DUF4097 domain-containing protein (FAM185A) in Gallus gallus

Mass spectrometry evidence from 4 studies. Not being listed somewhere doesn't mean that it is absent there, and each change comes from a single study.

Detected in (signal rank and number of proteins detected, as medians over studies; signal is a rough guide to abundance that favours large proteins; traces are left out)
- liver; rank 2600 of 5300 (1 study)
- DT40 cells; rank 3500 of 6100 (1 study)

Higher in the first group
- day 15 vs day 1 of chondrogenic culture, in chondrogenic micromass cultures from chicken embryonic limb bud chondroprogenitor cells: 3.5-fold (n=3)
- day 6 vs day 1 of chondrogenic culture, in chondrogenic micromass cultures from chicken embryonic limb bud chondroprogenitor cells: 1.9-fold (n=3)

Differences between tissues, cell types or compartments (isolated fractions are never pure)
- migrasomes (trypsin) vs cell body, in Gallus gallus embryo cells: 1.6-fold higher (n=2)